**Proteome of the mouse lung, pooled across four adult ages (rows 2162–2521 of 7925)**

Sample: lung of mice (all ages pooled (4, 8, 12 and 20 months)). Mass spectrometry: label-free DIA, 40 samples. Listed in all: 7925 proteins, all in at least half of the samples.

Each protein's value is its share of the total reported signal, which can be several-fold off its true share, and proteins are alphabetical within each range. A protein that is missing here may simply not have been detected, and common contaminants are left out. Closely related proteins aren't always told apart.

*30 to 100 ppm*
Abcb1a (ATP-dependent translocase ABCB1)
Abcc3 (ATP-binding cassette sub-family C member 3)
Acad12 (Acyl-Coenzyme A dehydrogenase family, member 12)
Actr10 (Actin-related protein 10)
Acyp2 (Acylphosphatase-2)
Adprh (ADP-ribosylhydrolase ARH1)
Adprs (ADP-ribosylhydrolase ARH3)
Adrm1 (Proteasomal ubiquitin receptor ADRM1)
Adss1 (Adenylosuccinate synthetase isozyme 1)
Aebp1 (Adipocyte enhancer-binding protein 1)
Afap1l1 (Actin filament-associated protein 1-like 1)
Agfg1 (Arf-GAP domain and FG repeat-containing protein 1)
Ago2 (Protein argonaute-2)
Aimp2 (Aminoacyl tRNA synthase complex-interacting multifunctional protein 2)
Akr1b10 (Aldo-keto reductase family 1, member B10 (aldose reductase))
Akr1c6 (Estradiol 17 beta-dehydrogenase 5)
Aldh1b1 (Aldehyde dehydrogenase X, mitochondrial)
Alox12 (Polyunsaturated fatty acid lipoxygenase ALOX12)
Ampd3 (AMP deaminase 3)
Ank1 (Ankyrin-1)
Ap1s1 (AP-1 complex subunit sigma-1A)
Arap1 (Arf-GAP with Rho-GAP domain, ANK repeat and PH domain-containing protein 1)
Arap3 (Arf-GAP with Rho-GAP domain, ANK repeat and PH domain-containing protein 3)
Arfgap2 (ADP-ribosylation factor GTPase-activating protein 2)
Arfip1 (Arfaptin-1)
Arl1 (ADP-ribosylation factor-like protein 1)
Atg7 (Ubiquitin-like modifier-activating enzyme ATG7)
Atp6v1d (V-type proton ATPase subunit D)
Azgp1 (Zinc-alpha-2-glycoprotein)
Bckdha (2-oxoisovalerate dehydrogenase subunit alpha, mitochondrial)
Bola1 (BolA-like protein 1)
Bst1 (ADP-ribosyl cyclase/cyclic ADP-ribose hydrolase 2)
Bst2 (Bone marrow stromal antigen 2)
Cbx1 (Chromobox protein homolog 1)
Ccdc22 (Coiled-coil domain-containing protein 22)
Ccdc47 (PAT complex subunit CCDC47)
Cdc42bpb (Serine/threonine-protein kinase MRCK beta)
Cdkn1b (Cyclin-dependent kinase inhibitor 1B)
Celf1 (CUGBP Elav-like family member 1)
Chchd4 (Mitochondrial intermembrane space import and assembly protein 40)
Chia (Acidic mammalian chitinase)
Cisd2 (CDGSH iron-sulfur domain-containing protein 2)
Cldn3 (Claudin-3)
Clybl (Citramalyl-CoA lyase, mitochondrial)
Cmklr1 (Chemerin-like receptor 1)
Coa3 (Cytochrome c oxidase assembly factor 3 homolog, mitochondrial)
Col5a2 (Collagen alpha-2(V) chain)
Colgalt1 (Procollagen galactosyltransferase 1)
Cops3 (COP9 signalosome complex subunit 3)
Cops6 (COP9 signalosome complex subunit 6)
Cops7a (COP9 signalosome complex subunit 7a)
Cpq (Carboxypeptidase Q)
Cpsf6 (Cleavage and polyadenylation specificity factor subunit 6)
Crlf3 (Cytokine receptor-like factor 3)
Csde1 (Cold shock domain-containing protein E1)
Csnk1a1 (Casein kinase I isoform alpha)
Ctps2 (CTP synthase 2)
Cybb (NADPH oxidase 2)
Cybc1 (Cytochrome b-245 chaperone 1)
Ddx20 (Probable ATP-dependent RNA helicase DDX20)
Dock4 (Dedicator of cytokinesis protein 4)
Dock7 (Dedicator of cytokinesis protein 7)
Dpm3 (Dolichol-phosphate mannosyltransferase subunit 3)
Dpp7 (Dipeptidyl peptidase 2)
Dpy30 (Protein dpy-30 homolog)
Dpysl5 (Dihydropyrimidinase-related protein 5)
Dsp (Desmoplakin)
Echdc1 (Ethylmalonyl-CoA decarboxylase)
Efnb1 (Ephrin-B1)
Eif1 (Eukaryotic translation initiation factor 1)
Eif3g (Eukaryotic translation initiation factor 3 subunit G)
Eif3h (Eukaryotic translation initiation factor 3 subunit H)
Eif3j1/Eif3j2 (Eukaryotic translation initiation factor 3 subunit J-A)
Eif3k (Eukaryotic translation initiation factor 3 subunit K)
Eif4g2 (Eukaryotic translation initiation factor 4 gamma 2)
Eln (Elastin)
Elp1 (Elongator complex protein 1)
Emc7 (Endoplasmic reticulum membrane protein complex subunit 7)
Emc8 (ER membrane protein complex subunit 8)
Emd (Emerin)
Enah (Protein enabled homolog)
Ensa (Alpha-endosulfine)
Ephb4 (Ephrin type-B receptor 4)
Eps15 (Epidermal growth factor receptor substrate 15)
Ero1a (ERO1-like protein alpha)
Exoc8 (Exocyst complex component 8)
Fads1 (Acyl-CoA (8-3)-desaturase)
Fahd2a (Oxaloacetate tautomerase Fahd2a, mitochondrial)
Fam98c (Family with sequence similarity 98, member C)
Farp1 (FERM, ARHGEF and pleckstrin domain-containing protein 1)
Fdxr (NADPH:adrenodoxin oxidoreductase, mitochondrial)
Fkbp5 (Peptidyl-prolyl cis-trans isomerase FKBP5)
Fkbp8 (Peptidyl-prolyl cis-trans isomerase FKBP8)
Fkbp9 (Peptidyl-prolyl cis-trans isomerase FKBP9)
Fn3krp (Ketosamine-3-kinase)
Fnta (Protein farnesyltransferase/geranylgeranyltransferase type-1 subunit alpha)
Frmd8 (FERM domain-containing protein 8)
Fsip2 (Fibrous sheath-interacting protein 2)
Fubp3 (Far upstream element (FUSE)-binding protein 3)
Galt (Galactose-1-phosphate uridylyltransferase)
Gapvd1 (GTPase-activating protein and VPS9 domain-containing protein 1)
Gar1 (H/ACA ribonucleoprotein complex subunit 1)
Gde1 (Glycerophosphodiester phosphodiesterase 1)
Gipc2 (PDZ domain-containing protein GIPC2)
Glg1 (Golgi apparatus protein 1)
Glyr1 (Cytokine-like nuclear factor N-PAC)
Gmfg (Glia maturation factor gamma)
Gmppa (Mannose-1-phosphate guanylyltransferase regulatory subunit alpha)
Gmpr2 (GMP reductase 2)
Gmps (GMP synthase [glutamine-hydrolyzing])
Gnb4 (Guanine nucleotide-binding protein subunit beta-4)
Gorasp2 (Golgi reassembly-stacking protein 2)
Gpihbp1 (Glycosylphosphatidylinositol-anchored high density lipoprotein-binding protein 1)
Gtpbp1 (GTP-binding protein 1)
H2-Q7 (H-2 class I histocompatibility antigen, Q7 alpha chain)
Hcls1 (Hematopoietic lineage cell-specific protein)
Hdac7 (Histone deacetylase 7)
Hmga1 (High mobility group protein HMG-I/HMG-Y)
Hmgn2 (Non-histone chromosomal protein HMG-17)
Hmox2 (Heme oxygenase 2)
Hnrnph3 (Heterogeneous nuclear ribonucleoprotein H3)
Hnrnpll (Heterogeneous nuclear ribonucleoprotein L-like)
Hyal2 (Hyaluronidase-2)
Igkv17-121 (Immunoglobulin kappa variable 17-127)
Igkv4-70 (Immunoglobulin kappa chain variable 4-70)
Igkv4-91 (Immunoglobulin kappa chain variable 4-91)
Igtp (Immunity-related GTPase family M protein 3)
Ikbkb (Inhibitor of nuclear factor kappa-B kinase subunit beta)
Ilf2 (Interleukin enhancer-binding factor 2)
Ilkap (Integrin-linked kinase-associated serine/threonine phosphatase 2C)
Impdh2 (Inosine-5'-monophosphate dehydrogenase 2)
Inpp5a (Inositol polyphosphate-5-phosphatase A)
Inpp5b (Type II inositol 1,4,5-trisphosphate 5-phosphatase)
Inpp5d (Phosphatidylinositol 3,4,5-trisphosphate 5-phosphatase 1)
Isoc2a (Isochorismatase domain-containing protein 2A)
Itga2 (Integrin alpha-2)
Itga2b (Integrin alpha-IIb)
Itgb3 (Integrin beta-3)
Itih1 (Inter-alpha-trypsin inhibitor heavy chain H1)
Itih2 (Inter-alpha-trypsin inhibitor heavy chain H2)
Itih3 (Inter-alpha-trypsin inhibitor heavy chain H3)
Jak1 (Tyrosine-protein kinase JAK1)
Jcad (Junctional cadherin 5-associated protein)
Kbtbd11 (Kelch repeat and BTB domain-containing protein 11)
Klc2 (Kinesin light chain 2)
Lactb2 (Endoribonuclease LACTB2)
Lamtor2 (Ragulator complex protein LAMTOR2)
Lamtor3 (Ragulator complex protein LAMTOR3)
Lars1 (Leucine--tRNA ligase, cytoplasmic)
Lgmn (Legumain)
Lipe (Hormone-sensitive lipase)
Lmcd1 (LIM and cysteine-rich domains protein 1)
Lmod1 (Leiomodin-1)
Lrrfip1 (Leucine-rich repeat flightless-interacting protein 1)
Lrrfip2 (Leucine-rich repeat flightless-interacting protein 2)
Lsm2 (U6 snRNA-associated Sm-like protein LSm2)
Ly6c2 (Lymphocyte antigen 6C2)
Map1lc3b (Microtubule-associated protein 1 light chain 3 beta)
Map2k2 (Dual specificity mitogen-activated protein kinase kinase 2)
Mapre2 (Microtubule-associated protein RP/EB family member 2)
Mcts1 (Malignant T-cell-amplified sequence 1)
Memo1 (Protein MEMO1)
Mfap5 (Microfibrillar-associated protein 5)
Mfsd10 (Major facilitator superfamily domain-containing protein 10)
Mical1 ([F-actin]-monooxygenase MICAL1)
Micos13 (MICOS complex subunit MIC13)
Mindy1 (Ubiquitin carboxyl-terminal hydrolase MINDY-1)
Mob1b (MOB kinase activator 1B)
Mob3c (MOB kinase activator 3C)
Mon2 (Protein MON2 homolog)
Mpdu1 (Mannose-P-dolichol utilization defect 1 protein)
Mpi (Mannose-6-phosphate isomerase)
Mrc1 (Macrophage mannose receptor 1)
Mrc2 (C-type mannose receptor 2)
Mri1 (Methylthioribose-1-phosphate isomerase)
Mta2 (Metastasis-associated protein MTA2)
Mtif2 (Translation initiation factor IF-2, mitochondrial)
Mxra8 (Matrix remodeling-associated protein 8)
Mybbp1a (Myb-binding protein 1A)
Nae1 (NEDD8-activating enzyme E1 regulatory subunit)
Nagk (N-acetyl-D-glucosamine kinase)
Ndrg1 (Protein NDRG1)
Ndufa11 (NADH dehydrogenase [ubiquinone] 1 alpha subcomplex subunit 11)
Ndufab1 (Acyl carrier protein, mitochondrial)
Ndufb7 (NADH dehydrogenase [ubiquinone] 1 beta subcomplex subunit 7)
Ndufs4 (NADH dehydrogenase [ubiquinone] iron-sulfur protein 4, mitochondrial)
Nectin2 (Nectin-2)
Nek9 (Serine/threonine-protein kinase Nek9)
Nhlrc2 (NHL repeat-containing protein 2)
Nipsnap3b (Protein NipSnap homolog 3B)
Nkiras2 (NF-kappa-B inhibitor-interacting Ras-like protein 2)
Nme3 (Nucleoside diphosphate kinase 3)
Nol3 (Nucleolar protein 3)
Nop56 (Nucleolar protein 56)
Npc1 (NPC intracellular cholesterol transporter 1)
Npepl1 (Probable aminopeptidase NPEPL1)
Nploc4 (Nuclear protein localization protein 4 homolog)
Nqo1 (NAD(P)H dehydrogenase [quinone] 1)
Nudt14 (Uridine diphosphate glucose pyrophosphatase NUDT14)
Nudt16 (U8 snoRNA-decapping enzyme)
Nudt5 (ADP-sugar pyrophosphatase)
Nup93 (Nuclear pore complex protein Nup93)
Opa1 (Dynamin-like GTPase OPA1, mitochondrial)
Osbp (Oxysterol-binding protein 1)
Pafah1b3 (Platelet-activating factor acetylhydrolase IB subunit alpha1)
Parp1 (Poly [ADP-ribose] polymerase 1)
Parp14 (Protein mono-ADP-ribosyltransferase PARP14)
Pcbd1 (Pterin-4-alpha-carbinolamine dehydratase)
Pcbd2 (Pterin-4-alpha-carbinolamine dehydratase 2)
Pcdh1 (Protocadherin 1)
Pcnt (Pericentrin)
Pde3a (cGMP-inhibited 3',5'-cyclic phosphodiesterase 3A)
Pdk2 ([Pyruvate dehydrogenase (acetyl-transferring)] kinase isozyme 2, mitochondrial)
Pdlim3 (PDZ and LIM domain protein 3)
Pdxdc1 (Pyridoxal-dependent decarboxylase domain-containing protein 1)
Pdzd2 (PDZ domain-containing 2)
Pigr (Polymeric immunoglobulin receptor)
Pin1 (Peptidyl-prolyl cis-trans isomerase NIMA-interacting 1)
Plch1 (1-phosphatidylinositol 4,5-bisphosphate phosphodiesterase eta-1)
Plekhf2 (Pleckstrin homology domain-containing family F member 2)
Plod3 (Multifunctional procollagen lysine hydroxylase and glycosyltransferase LH3)
Plpp1 (Phospholipid phosphatase 1)
Poglut1 (Protein O-glucosyltransferase 1)
Poldip3 (Polymerase delta-interacting protein 3)
Ppfibp1 (Liprin-beta-1)
Ppme1 (Protein phosphatase methylesterase 1)
Ppp1r12c (Protein phosphatase 1 regulatory subunit 12C)
Ppp2r5e (Serine/threonine-protein phosphatase 2A 56 kDa regulatory subunit epsilon isoform)
Ppp5c (Serine/threonine-protein phosphatase 5)
Ppp6r1 (Serine/threonine-protein phosphatase 6 regulatory subunit 1)
Praf2 (PRA1 family protein 2)
Prkaca (cAMP-dependent protein kinase catalytic subunit alpha)
Prkar2b (cAMP-dependent protein kinase type II-beta regulatory subunit)
Prkce (Protein kinase C epsilon type)
Prkd2 (Serine/threonine-protein kinase D2)
Prkg1 (cGMP-dependent protein kinase 1)
Prps1l1 (Ribose-phosphate diphosphokinase)
Prrc1 (Protein PRRC1)
Prtn3 (Myeloblastin)
Prxl2a (Peroxiredoxin-like 2A)
Pspc1 (Paraspeckle component 1)
Ptges2 (Prostaglandin E synthase 2)
Ptp4a1 (Protein tyrosine phosphatase type IVA 1)
Ptpn12 (Tyrosine-protein phosphatase non-receptor type 12)
Ptpra (Receptor-type tyrosine-protein phosphatase alpha)
Ptprm (Receptor-type tyrosine-protein phosphatase mu)
Qsox1 (Sulfhydryl oxidase 1)
Rab6b (Ras-related protein Rab-6B)
Ranbp2 (E3 SUMO-protein ligase RanBP2)
Raver1 (Ribonucleoprotein PTB-binding 1)
Rbm8a (RNA-binding protein 8A)
Rbms1 (RNA-binding motif, single-stranded-interacting protein 1)
Rcn3 (Reticulocalbin-3)
Rdh11 (Retinol dehydrogenase 11)
Rela (Transcription factor p65)
Renbp (N-acylglucosamine 2-epimerase)
Rfk (Riboflavin kinase)
Rheb (GTP-binding protein Rheb)
Rin3 (Ras and Rab interactor 3)
Ripor1 (Rho family-interacting cell polarization regulator 1)
Rnase4 (Ribonuclease 4)
Rock1 (Rho-associated protein kinase 1)
Rraga (Ras-related GTP-binding protein A)
RtcA (RNA 3'-terminal phosphate cyclase)
Rtkn2 (Rhotekin-2)
Rufy1 (RUN and FYVE domain-containing protein 1)
Scamp3 (Secretory carrier-associated membrane protein 3)
Sccpdh (Saccharopine dehydrogenase-like oxidoreductase)
Scfd1 (Sec1 family domain-containing protein 1)
Scly (Selenocysteine lyase)
Scrib (Protein scribble homolog)
Sdf2 (Stromal cell-derived factor 2)
Sdr39u1 (Epimerase family protein SDR39U1)
Sec23ip (SEC23-interacting protein)
Septin10 (Septin-10)
Serpina6 (Corticosteroid-binding globulin)
Sf3a2 (Splicing factor 3A subunit 2)
Sf3a3 (Splicing factor 3A subunit 3)
Sf3b6 (Splicing factor 3B subunit 6)
Sfn (14-3-3 protein sigma)
Sgcd (Delta-sarcoglycan)
Sgce (Epsilon-sarcoglycan)
Sgpl1 (Sphingosine-1-phosphate lyase 1)
Sipa1 (Signal-induced proliferation-associated protein 1)
Sirpa (Tyrosine-protein phosphatase non-receptor type substrate 1)
Sirt5 (NAD-dependent protein deacylase sirtuin-5, mitochondrial)
Slc12a2 (Solute carrier family 12 member 2)
Slc25a35 (Solute carrier family 25 member 35)
Slc25a42 (Mitochondrial coenzyme A transporter SLC25A42)
Slc29a1 (Equilibrative nucleoside transporter 1)
Slc30a1 (Proton-coupled zinc antiporter SLC30A1)
Slc39a8 (Metal cation symporter ZIP8)
Slmap (Sarcolemmal membrane-associated protein)
Smad3 (Mothers against decapentaplegic homolog 3)
Smarca5 (SWI/SNF-related matrix-associated actin-dependent regulator of chromatin subfamily A member 5)
Smc3 (Structural maintenance of chromosomes protein 3)
Snrpb2 (U2 small nuclear ribonucleoprotein B'')
Son (Protein SON)
Srp54 (Signal recognition particle subunit SRP54)
Srrt (Serrate RNA effector molecule homolog)
Sspn (Sarcospan)
Ssrp1 (FACT complex subunit SSRP1)
Stoml2 (Stomatin-like protein 2, mitochondrial)
Strn3 (Striatin-3)
Stx4 (Syntaxin-4)
Sun1 (SUN domain-containing protein 1)
Suox (Sulfite oxidase, mitochondrial)
Synpo (Synaptopodin)
Tap1 (Antigen peptide transporter 1)
Tap2 (Antigen peptide transporter 2)
Tbl1xr1 (F-box-like/WD repeat-containing protein TBL1XR1)
Tcerg1 (Transcription elongation regulator 1)
Tfg (TFG protein)
Tgfbi (Transforming growth factor-beta-induced protein ig-h3)
Tial1 (Nucleolysin TIAR)
Timm44 (Mitochondrial import inner membrane translocase subunit TIM44)
Timm50 (Mitochondrial import inner membrane translocase subunit TIM50)
Timm8a1 (Mitochondrial import inner membrane translocase subunit Tim8 A)
Timp3 (Metalloproteinase inhibitor 3)
Tinagl1 (Tubulointerstitial nephritis antigen-like)
Tm9sf2 (Transmembrane 9 superfamily member 2)
Tm9sf4 (Transmembrane 9 superfamily member 4)
Tmcc2 (Transmembrane and coiled-coil domains protein 2)
Tmco1 (Calcium load-activated calcium channel)
Tmed3 (Transmembrane emp24 domain-containing protein 3)
Tmed5 (Transmembrane emp24 domain-containing protein 5)
Tmem11 (Transmembrane protein 11, mitochondrial)
Tmem14c (Transmembrane protein 14C)
Tmem176a (Transmembrane protein 176A)
Tmem214 (Transmembrane protein 214)
Tmx2 (Thioredoxin-related transmembrane protein 2)
Tnpo3 (Transportin-3)
Tomm5 (Mitochondrial import receptor subunit TOM5 homolog)
Tra2a (Transformer-2 protein homolog alpha)
Trappc4 (Trafficking protein particle complex subunit 4)
Trappc5 (Trafficking protein particle complex subunit 5)
Trappc6b (Trafficking protein particle complex subunit 6B)
Trim16 (Tripartite motif-containing protein 16)
Trmt112 (Multifunctional methyltransferase subunit TRM112-like protein)
Tsc22d1 (TSC22 domain family protein 1)
Tspan2 (Tetraspanin-2)
Tsr2 (Pre-rRNA-processing protein TSR2 homolog)
Tuba8 (Tubulin alpha-8 chain)
Uba3 (NEDD8-activating enzyme E1 catalytic subunit)
Uba7 (Ubiquitin-like modifier-activating enzyme 7)
Ubap1 (Ubiquitin-associated protein 1)
Ubap2l (Ubiquitin-associated protein 2-like)
Ube2z (Ubiquitin-conjugating enzyme E2 Z)
Ubr4 (E3 ubiquitin-protein ligase UBR4)
Ubtf (Nucleolar transcription factor 1)
Ugdh (UDP-glucose 6-dehydrogenase)
Unc119b (Protein unc-119 homolog B)
Urod (Uroporphyrinogen decarboxylase)
Usp4 (Ubiquitin carboxyl-terminal hydrolase 4)
Vbp1 (Prefoldin subunit 3)
Vps28 (Vacuolar protein sorting-associated protein 28 homolog)
Wbp2 (WW domain-binding protein 2)
Xrn2 (5'-3' exoribonuclease 2)
Zc2hc1a (Zinc finger C2HC domain-containing protein 1A)
Znfx1 (NFX1-type zinc finger-containing protein 1)